crn-1 – Flap endonuclease 1 in Caenorhabditis elegans

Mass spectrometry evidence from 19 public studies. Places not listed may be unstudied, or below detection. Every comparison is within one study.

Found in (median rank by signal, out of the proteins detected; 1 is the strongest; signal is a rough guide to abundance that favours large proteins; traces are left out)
• embryo | rank 670 of 1900 (1 study)
• whole organism | rank 2000 of 4500 (4 studies, 1300 to 2400)
• whole body | rank 2300 of 5100 (7 studies, 1200 to 3000)
• whole animal | rank 2400 of 5200 (2 studies, 2100 to 2800)
• young adult | rank 2500 of 5200 (2 studies, 2100 to 2900)
• L4 larva | rank 3000 of 6000 (1 study)

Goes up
• insoluble protein aggregates from Caenorhabditis elegans | day 6 vs day 0, wild type | 1.5-fold (n=3)
• insoluble fraction of lysate from non-synchronized hsp-17 deletion Caenorhabditis elegans heated at 37 °C | added Hsp16.2 vs no added chaperone | 1.9-fold (n=4)
• 1-day-old adult Caenorhabditis elegans sek-1 mutant worms | cisplatin (300 ug/ml, 6 h) vs untreated, in sek-1 mutants | 1.3-fold (n=4)

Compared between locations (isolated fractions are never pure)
• Caenorhabditis elegans | gonad vs intestine, tissue pooled from five worms | 10-fold higher (n=4)